Akkermansia muciniphila Amuc_2014 – Cysteine synthase

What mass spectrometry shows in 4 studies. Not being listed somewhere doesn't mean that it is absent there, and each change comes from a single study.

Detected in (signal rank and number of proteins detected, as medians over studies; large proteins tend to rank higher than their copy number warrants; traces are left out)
* cultured cells — #48 of 950 (2 studies, 19 to 78)
* feces (Mus musculus with Bacteroides caecimuris with Akkermansia muciniphila) — #720 of 3900 (1 study)

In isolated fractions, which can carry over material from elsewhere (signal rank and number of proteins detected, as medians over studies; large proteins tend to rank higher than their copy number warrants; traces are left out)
* cultured cells, EV-free supernatant — #94 of 1000 (1 study)

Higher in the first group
* feces of gnotobiotic mice colonized with Bacteroides caecimuris | added Akkermansia muciniphila vs Bacteroides caecimuris alone, in control mice | 7.8× (n=6)

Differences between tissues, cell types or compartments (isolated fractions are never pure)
* secreted fractions of Akkermansia muciniphila culture medium | extracellular vesicles vs EV-free supernatant | 10× lower (n=3)